USP47 – Ubiquitin carboxyl-terminal hydrolase 47 in Gallus gallus [E1C1R4]

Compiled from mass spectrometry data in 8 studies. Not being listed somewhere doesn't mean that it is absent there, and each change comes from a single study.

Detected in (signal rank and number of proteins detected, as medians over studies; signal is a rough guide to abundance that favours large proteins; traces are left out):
  embryonic fibroblasts; #590 of 2300 (1 study)
  midbrain; #1100 of 5800 (1 study)
  bursa of Fabricius (Gallus gallus with Reticuloendotheliosis virus); #1100 of 5600 (1 study)
  DT40 cells; #1500 of 5100 (2 studies)
  brain; #2400 of 6300 (1 study)
  chondrogenic micromass culture; #2400 of 5900 (1 study)
  liver; #3400 of 5300 (1 study)